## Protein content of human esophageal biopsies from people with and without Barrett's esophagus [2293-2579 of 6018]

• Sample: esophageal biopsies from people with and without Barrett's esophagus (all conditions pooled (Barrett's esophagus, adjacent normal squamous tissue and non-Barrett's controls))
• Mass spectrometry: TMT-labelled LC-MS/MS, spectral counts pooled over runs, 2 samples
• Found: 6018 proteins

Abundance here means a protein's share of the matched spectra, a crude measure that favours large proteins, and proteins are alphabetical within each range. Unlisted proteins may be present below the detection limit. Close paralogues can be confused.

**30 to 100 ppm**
• AARS2 (Alanine--tRNA ligase, mitochondrial) [Q5JTZ9]
• ABCA8 (ABC-type organic anion transporter ABCA8) [O94911]
• ABHD16A (Phosphatidylserine lipase ABHD16A) [O95870]
• ABRACL (Costars family protein ABRACL) [Q9P1F3]
• ACTL6A (Actin-like protein 6A) [O96019]
• AGK (Acylglycerol kinase, mitochondrial) [Q53H12]
• AGR3 (Anterior gradient protein 3) [Q8TD06]
• AHCYL1 (S-adenosylhomocysteine hydrolase-like protein 1) [O43865]
• AKT1 (RAC-alpha serine/threonine-protein kinase) [P31749]
• AMPD2 (AMP deaminase 2) [Q01433]
• ANP32E (Acidic leucine-rich nuclear phosphoprotein 32 family member E) [Q9BTT0]
• APCS (Serum amyloid P-component) [P02743]
• ARFGAP1 (ADP-ribosylation factor GTPase-activating protein 1) [Q8N6T3]
• ARHGAP18 (Rho GTPase-activating protein 18) [Q8N392]
• ASMTL (Probable bifunctional dTTP/UTP pyrophosphatase/methyltransferase protein) [O95671]
• ATL2 (Atlastin-2) [Q8NHH9]
• ATP5IF1 (ATPase inhibitor, mitochondrial) [Q9UII2]
• BIRC6 (Dual E2 ubiquitin-conjugating enzyme/E3 ubiquitin-protein ligase BIRC6) [Q9NR09]
• BPGM (Bisphosphoglycerate mutase) [P07738]
• BROX (BRO1 domain-containing protein BROX) [Q5VW32]
• BZW2 (eIF5-mimic protein 1) [Q9Y6E2]
• C11orf54 (Ester hydrolase C11orf54) [Q9H0W9]
• C9 (Complement component C9) [P02748]
• CBLIF (Cobalamin binding intrinsic factor) [P27352]
• CBR4 (3-oxoacyl-[acyl-carrier-protein] reductase) [Q8N4T8]
• CBX5 (Chromobox protein homolog 5) [P45973]
• CCDC25 (Coiled-coil domain-containing protein 25) [Q86WR0]
• CD74 (HLA class II histocompatibility antigen gamma chain) [P04233]
• CDKN2AIP (CDKN2A-interacting protein) [Q9NXV6]
• CEL (Bile salt-activated lipase) [P19835]
• CELF1 (CUGBP Elav-like family member 1) [Q92879]
• CHDH (Choline dehydrogenase, mitochondrial) [Q8NE62]
• CHMP1A (Charged multivesicular body protein 1a) [Q9HD42]
• CLCA2 (Calcium-activated chloride channel regulator 2) [Q9UQC9]
• CNBP (CCHC-type zinc finger nucleic acid binding protein) [P62633]
• COA6 (Cytochrome c oxidase assembly factor 6 homolog) [Q5JTJ3]
• COG6 (Conserved oligomeric Golgi complex subunit 6) [Q9Y2V7]
• COG7 (Conserved oligomeric Golgi complex subunit 7) [P83436]
• COMTD1 (Catechol O-methyltransferase domain-containing protein 1) [Q86VU5]
• COPS3 (COP9 signalosome complex subunit 3) [Q9UNS2]
• COPS5 (COP9 signalosome complex subunit 5) [Q92905]
• COPS8 (COP9 signalosome complex subunit 8) [Q99627]
• CORO7 (Coronin-7) [P57737]
• CPSF1 (Cleavage and polyadenylation specificity factor subunit 1) [Q10570]
• CSTF2 (Cleavage stimulation factor subunit 2) [P33240]
• CSTF3 (Cleavage stimulation factor subunit 3) [Q12996]
• CTBP1 (C-terminal-binding protein 1) [Q13363]
• CTSE (Cathepsin E) [P14091]
• CTSZ (Cathepsin Z) [Q9UBR2]
• CZIB (CXXC motif containing zinc binding protein) [Q9NWV4]
• DCTN4 (Dynactin subunit 4) [Q9UJW0]
• DDAH2 (Putative hydrolase DDAH2) [O95865]
• DDI2 (Protein DDI1 homolog 2) [Q5TDH0]
• DDX42 (ATP-dependent RNA helicase DDX42) [Q86XP3]
• DHRS4 (Dehydrogenase/reductase SDR family member 4) [Q9BTZ2]
• DHRS7B (Dehydrogenase/reductase SDR family member 7B) [Q6IAN0]
• DHX30 (ATP-dependent RNA helicase DHX30) [Q7L2E3]
• DHX36 (ATP-dependent DNA/RNA helicase DHX36) [Q9H2U1]
• DICER1 (Endoribonuclease Dicer) [Q9UPY3]
• DIP2A (Disco-interacting protein 2 homolog A) [Q14689]
• DPM1 (Dolichol-phosphate mannosyltransferase subunit 1) [O60762]
• DPT (Dermatopontin) [Q07507]
• DRG2 (Developmentally-regulated GTP-binding protein 2) [P55039]
• DUSP23 (Dual specificity protein phosphatase 23) [Q9BVJ7]
• ECHDC2 (Enoyl-CoA hydratase domain-containing protein 2, mitochondrial) [Q86YB7]
• ECHDC3 (Enoyl-CoA hydratase domain-containing protein 3, mitochondrial) [Q96DC8]
• EFL1 (Elongation factor-like GTPase 1) [Q7Z2Z2]
• EHBP1L1 (EH domain-binding protein 1-like protein 1) [Q8N3D4]
• EIF1AX (Eukaryotic translation initiation factor 1A, X-chromosomal) [P47813]
• EIF2B3 (Translation initiation factor eIF2B subunit gamma) [Q9NR50]
• EIF3K (Eukaryotic translation initiation factor 3 subunit K) [Q9UBQ5]
• EIF4E (Eukaryotic translation initiation factor 4E) [P06730]
• ELAPOR1 (Endosome/lysosome-associated apoptosis and autophagy regulator 1) [Q6UXG2]
• EMD (Emerin) [P50402]
• EML3 (Echinoderm microtubule-associated protein-like 3) [Q32P44]
• ENTPD5 (Nucleoside diphosphate phosphatase ENTPD5) [O75356]
• EPN1 (Epsin-1) [Q9Y6I3]
• EPS15L1 (Epidermal growth factor receptor substrate 15-like 1) [Q9UBC2]
• EXOC6B (Exocyst complex component 6B) [Q9Y2D4]
• EXOC8 (Exocyst complex component 8) [Q8IYI6]
• F9 (Coagulation factor IX) [P00740]
• FAM114A2 (Protein FAM114A2) [Q9NRY5]
• FAM3D (Protein FAM3D) [Q96BQ1]
• FAM98A (Protein FAM98A) [Q8NCA5]
• FCHO2 (F-BAR domain only protein 2) [Q0JRZ9]
• FIP1L1 (Pre-mRNA 3'-end-processing factor FIP1) [Q6UN15]
• FIS1 (Mitochondrial fission 1 protein) [Q9Y3D6]
• FKBP15 (FK506-binding protein 15) [Q5T1M5]
• FKBP5 (Peptidyl-prolyl cis-trans isomerase FKBP5) [Q13451]
• FN3KRP (Ketosamine-3-kinase) [Q9HA64]
• GALM (Galactose mutarotase) [Q96C23]
• GBA1 (Lysosomal acid glucosylceramidase) [P04062]
• GCA (Grancalcin) [P28676]
• GCDH (Glutaryl-CoA dehydrogenase, mitochondrial) [Q92947]
• GNL1 (Guanine nucleotide-binding protein-like 1) [P36915]
• GOLIM4 (Golgi integral membrane protein 4) [O00461]
• GRK2 (Beta-adrenergic receptor kinase 1) [P25098]
• GTF3C1 (General transcription factor 3C polypeptide 1) [Q12789]
• GYS1 (Glycogen [starch] synthase, muscle) [P13807]
• HABP2 (Factor VII-activating protease) [Q14520]
• HBS1L (HBS1-like protein) [Q9Y450]
• HCCS (Holocytochrome c-type synthase) [P53701]
• HID1 (Protein HID1) [Q8IV36]
• HNMT (Histamine N-methyltransferase) [P50135]
• HSD17B8 ((3R)-3-hydroxyacyl-CoA dehydrogenase) [Q92506]
• HSPB6 (Heat shock protein beta-6) [O14558]
• IAH1 (Isoamyl acetate-hydrolyzing esterase 1 homolog) [Q2TAA2]
• IDH3G (Isocitrate dehydrogenase [NAD] subunit gamma, mitochondrial) [P51553]
• IGHV3-30-5 (Immunoglobulin heavy variable 3-30-5) [P0DP03]
• IMUP (Immortalization up-regulated protein) [Q9GZP8]
• IRF2BP2 (Interferon regulatory factor 2-binding protein 2) [Q7Z5L9]
• ITSN2 (Intersectin-2) [Q9NZM3]
• JCHAIN (Immunoglobulin J chain) [P01591]
• KDM1A (Lysine-specific histone demethylase 1A) [O60341]
• KIF1C (Kinesin-like protein KIF1C) [O43896]
• KLKB1 (Plasma kallikrein) [P03952]
• LAMP1 (Lysosome-associated membrane glycoprotein 1) [P11279]
• LARS2 (Leucine--tRNA ligase, mitochondrial) [Q15031]
• LRG1 (Leucine-rich alpha-2-glycoprotein) [P02750]
• LRRC1 (Leucine-rich repeat-containing protein 1) [Q9BTT6]
• LSM14A (Protein LSM14 homolog A) [Q8ND56]
• LSM7 (U6 snRNA-associated Sm-like protein LSm7) [Q9UK45]
• MAGT1 (Dolichyl-diphosphooligosaccharide--protein glycosyltransferase subunit MAGT1) [Q9H0U3]
• MAP1B (Microtubule-associated protein 1B) [P46821]
• MAP7 (Ensconsin) [Q14244]
• MAPRE2 (Microtubule-associated protein RP/EB family member 2) [Q15555]
• MBOAT7 (Membrane-bound acylglycerophosphatidylinositol O-acyltransferase MBOAT7) [Q96N66]
• MCM3 (DNA replication licensing factor MCM3) [P25205]
• MCM4 (DNA replication licensing factor MCM4) [P33991]
• MCM6 (DNA replication licensing factor MCM6) [Q14566]
• MEAK7 (MTOR-associated protein MEAK7) [Q6P9B6]
• MEMO1 (Protein MEMO1) [Q9Y316]
• MGST2 (Microsomal glutathione S-transferase 2) [Q99735]
• MMS19 (MMS19 nucleotide excision repair protein homolog) [Q96T76]
• MRPL11 (Large ribosomal subunit protein uL11m) [Q9Y3B7]
• MRPS27 (Small ribosomal subunit protein mS27) [Q92552]
• MSH6 (DNA mismatch repair protein Msh6) [P52701]
• MTX1 (Metaxin-1) [Q13505]
• MYG1 (MYG1 exonuclease) [Q9HB07]
• NDUFB1 (NADH dehydrogenase [ubiquinone] 1 beta subcomplex subunit 1) [O75438]
• NDUFS4 (NADH dehydrogenase [ubiquinone] iron-sulfur protein 4, mitochondrial) [O43181]
• NEMF (Ribosome quality control complex subunit NEMF) [O60524]
• NES (Nestin) [P48681]
• NHP2 (H/ACA ribonucleoprotein complex subunit 2) [Q9NX24]
• NHSL3 (NHS-like protein 3) [Q9P206]
• NIT1 (Deaminated glutathione amidase) [Q86X76]
• NLN (Neurolysin, mitochondrial) [Q9BYT8]
• NLRP2 (NACHT, LRR and PYD domains-containing protein 2) [Q9NX02]
• NOC2L (Nucleolar complex protein 2 homolog) [Q9Y3T9]
• NOP16 (Nucleolar protein 16) [Q9Y3C1]
• NRBP1 (Nuclear receptor-binding protein) [Q9UHY1]
• NUFIP2 (FMR1-interacting protein NUFIP2) [Q7Z417]
• NUP210 (Nuclear pore membrane glycoprotein 210) [Q8TEM1]
• NUP88 (Nuclear pore complex protein Nup88) [Q99567]
• OSBPL2 (Oxysterol-binding protein-related protein 2) [Q9H1P3]
• PANK4 (4'-phosphopantetheine phosphatase) [Q9NVE7]
• PAPSS2 (Bifunctional 3'-phosphoadenosine 5'-phosphosulfate synthase 2) [O95340]
• PARVA (Alpha-parvin) [Q9NVD7]
• PBDC1 (Protein PBDC1) [Q9BVG4]
• PCYT2 (Ethanolamine-phosphate cytidylyltransferase) [Q99447]
• PDPK1 (3-phosphoinositide-dependent protein kinase 1) [O15530]
• PES1 (Pescadillo homolog) [O00541]
• PFDN1 (Prefoldin subunit 1) [O60925]
• PHACTR4 (Phosphatase and actin regulator 4) [Q8IZ21]
• PHF5A (PHD finger-like domain-containing protein 5A) [Q7RTV0]
• PHLDB3 (Pleckstrin homology-like domain family B member 3) [Q6NSJ2]
• PIN4 (Peptidyl-prolyl cis-trans isomerase NIMA-interacting 4) [Q9Y237]
• PIR (Pirin) [O00625]
• PITHD1 (PITH domain-containing protein 1) [Q9GZP4]
• PLBD1 (Phospholipase B-like 1) [Q6P4A8]
• PLD2 (Phospholipase D2) [O14939]
• PNLIP (Pancreatic triacylglycerol lipase) [P16233]
• PNPO (Pyridoxine-5'-phosphate oxidase) [Q9NVS9]
• POP1 (Ribonucleases P/MRP protein subunit POP1) [Q99575]
• PPIL3 (Peptidyl-prolyl cis-trans isomerase-like 3) [Q9H2H8]
• PPP1R14B (Protein phosphatase 1 regulatory subunit 14B) [Q96C90]
• PPP1R21 (Protein phosphatase 1 regulatory subunit 21) [Q6ZMI0]
• PPP4R2 (Serine/threonine-protein phosphatase 4 regulatory subunit 2) [Q9NY27]
• PRIM2 (DNA primase large subunit) [P49643]
• PRPF3 (U4/U6 small nuclear ribonucleoprotein Prp3) [O43395]
• PSIP1 (PC4 and SFRS1-interacting protein) [O75475]
• PTGFRN (Prostaglandin F2 receptor negative regulator) [Q9P2B2]
• RAB13 (Ras-related protein Rab-13) [P51153]
• RAB3D (Ras-related protein Rab-3D) [O95716]
• RAB8A (Ras-related protein Rab-8A) [P61006]
• RABEP2 (Rab GTPase-binding effector protein 2) [Q9H5N1]
• RABL6 (Rab-like protein 6) [Q3YEC7]
• RAE1 (mRNA export factor RAE1) [P78406]
• RALBP1 (RalA-binding protein 1) [Q15311]
• RALGAPB (Ral GTPase-activating protein subunit beta) [Q86X10]
• RAP2B (Ras-related protein Rap-2b) [P61225]
• RBM10 (RNA-binding protein 10) [P98175]
• RBM12 (RNA-binding protein 12) [Q9NTZ6]
• RBM17 (Splicing factor 45) [Q96I25]
• RBM28 (RNA-binding protein 28) [Q9NW13]
• RBMXL1 (RNA binding motif protein, X-linked-like-1) [Q96E39]
• RBP1 (Retinol-binding protein 1) [P09455]
• REPS1 (RalBP1-associated Eps domain-containing protein 1) [Q96D71]
• RIOK3 (Serine/threonine-protein kinase RIO3) [O14730]
• RNPS1 (RNA-binding protein with serine-rich domain 1) [Q15287]
• RP2 (Protein XRP2) [O75695]
• RPS6KA3 (Ribosomal protein S6 kinase alpha-3) [P51812]
• RRAS2 (Ras-related protein R-Ras2) [P62070]
• S100A13 (Protein S100-A13) [Q99584]
• SAE1 (SUMO-activating enzyme subunit 1) [Q9UBE0]
• SBF1 (Myotubularin-related protein 5) [O95248]
• SCAMP1 (Secretory carrier-associated membrane protein 1) [O15126]
• SCPEP1 (Retinoid-inducible serine carboxypeptidase) [Q9HB40]
• SCRN1 (Secernin-1) [Q12765]
• SCYL1 (N-terminal kinase-like protein) [Q96KG9]
• SCYL2 (SCY1-like protein 2) [Q6P3W7]
• SDF2L1 (Stromal cell-derived factor 2-like protein 1) [Q9HCN8]
• SDF4 (45 kDa calcium-binding protein) [Q9BRK5]
• SEC11A (Signal peptidase complex catalytic subunit SEC11A) [P67812]
• SEC24B (Protein transport protein Sec24B) [O95487]
• SERPINB9 (Serpin B9) [P50453]
• SERPIND1 (Heparin cofactor 2) [P05546]
• SERPINF2 (Alpha-2-antiplasmin) [P08697]
• SGPL1 (Sphingosine-1-phosphate lyase 1) [O95470]
• SLC25A10 (Mitochondrial dicarboxylate carrier) [Q9UBX3]
• SLC25A4 (ADP/ATP translocase 1) [P12235]
• SLC39A11 (Zinc transporter ZIP11) [Q8N1S5]
• SLC5A5 (Sodium/iodide cotransporter) [Q92911]
• SLIRP (SRA stem-loop-interacting RNA-binding protein, mitochondrial) [Q9GZT3]
• SMAD2 (Mothers against decapentaplegic homolog 2) [Q15796]
• SMARCD2 (SWI/SNF-related matrix-associated actin-dependent regulator of chromatin subfamily D member 2) [Q92925]
• SNAP23 (Synaptosomal-associated protein 23) [O00161]
• SNX12 (Sorting nexin-12) [Q9UMY4]
• SPINK7 (Serine protease inhibitor Kazal-type 7) [P58062]
• SRM (Spermidine synthase) [P19623]
• SRRM1 (Serine/arginine repetitive matrix protein 1) [Q8IYB3]
• STAT5A (Signal transducer and activator of transcription 5A) [P42229]
• STAU1 (Double-stranded RNA-binding protein Staufen homolog 1) [O95793]
• STK38 (Serine/threonine-protein kinase 38) [Q15208]
• STX18 (Syntaxin-18) [Q9P2W9]
• STX4 (Syntaxin-4) [Q12846]
• SUPT5H (Transcription elongation factor SPT5) [O00267]
• SURF4 (Surfeit locus protein 4) [O15260]
• SYTL2 (Synaptotagmin-like protein 2) [Q9HCH5]
• TACC1 (Transforming acidic coiled-coil-containing protein 1) [O75410]
• TAPBP (Tapasin) [O15533]
• TAX1BP3 (Tax1-binding protein 3) [O14907]
• TBC1D4 (TBC1 domain family member 4) [O60343]
• TBC1D9B (TBC1 domain family member 9B) [Q66K14]
• TFF1 (Trefoil factor 1) [P04155]
• TFF2 (Trefoil factor 2) [Q03403]
• THOC2 (THO complex subunit 2) [Q8NI27]
• TIMM50 (Mitochondrial import inner membrane translocase subunit TIM50) [Q3ZCQ8]
• TIMM8A (Mitochondrial import inner membrane translocase subunit Tim8 A) [O60220]
• TIMM9 (Mitochondrial import inner membrane translocase subunit Tim9) [Q9Y5J7]
• TMED7 (Transmembrane emp24 domain-containing protein 7) [Q9Y3B3]
• TMEM109 (Voltage-gated monoatomic cation channel TMEM109) [Q9BVC6]
• TRAPPC3 (Trafficking protein particle complex subunit 3) [O43617]
• TSTD1 (Thiosulfate:glutathione sulfurtransferase) [Q8NFU3]
• TTC9 (Tetratricopeptide repeat protein 9A) [Q92623]
• TUT7 (Terminal uridylyltransferase 7) [Q5VYS8]
• TXLNA (Alpha-taxilin) [P40222]
• TXNRD2 (Thioredoxin reductase 2, mitochondrial) [Q9NNW7]
• UBA5 (Ubiquitin-like modifier-activating enzyme 5) [Q9GZZ9]
• UBE3C (Ubiquitin-protein ligase E3C) [Q15386]
• UBE4A (Ubiquitin conjugation factor E4 A) [Q14139]
• UBL5 (Ubiquitin-like protein 5) [Q9BZL1]
• UBQLN1 (Ubiquilin-1) [Q9UMX0]
• UCHL1 (Ubiquitin carboxyl-terminal hydrolase isozyme L1) [P09936]
• UFM1 (Ubiquitin-fold modifier 1) [P61960]
• UPP1 (Uridine phosphorylase 1) [Q16831]
• UQCRQ (Cytochrome b-c1 complex subunit 8) [O14949]
• USP10 (Ubiquitin carboxyl-terminal hydrolase 10) [Q14694]
• USP15 (Ubiquitin carboxyl-terminal hydrolase 15) [Q9Y4E8]
• USP6NL (USP6 N-terminal-like protein) [Q92738]
• VCPIP1 (Deubiquitinating protein VCPIP1) [Q96JH7]
• VPS11 (Vacuolar protein sorting-associated protein 11 homolog) [Q9H270]
• VPS18 (Vacuolar protein sorting-associated protein 18 homolog) [Q9P253]
• VPS33A (Vacuolar protein sorting-associated protein 33A) [Q96AX1]
• VPS33B (Vacuolar protein sorting-associated protein 33B) [Q9H267]
• VPS53 (Vacuolar protein sorting-associated protein 53 homolog) [Q5VIR6]
• VSIG2 (V-set and immunoglobulin domain-containing protein 2) [Q96IQ7]
• WASHC5 (WASH complex subunit 5) [Q12768]
• WBP11 (WW domain-binding protein 11) [Q9Y2W2]
• WDR26 (WD repeat-containing protein 26) [Q9H7D7]
• WDR43 (WD repeat-containing protein 43) [Q15061]
• WDR44 (WD repeat-containing protein 44) [Q5JSH3]
• XRN1 (5'-3' exoribonuclease 1) [Q8IZH2]
• YIPF5 (Protein YIPF5) [Q969M3]
• ZC3H18 (Zinc finger CCCH domain-containing protein 18) [Q86VM9]
• ZNF207 (BUB3-interacting and GLEBS motif-containing protein ZNF207) [O43670]
• ZPR1 (Zinc finger protein ZPR1) [O75312]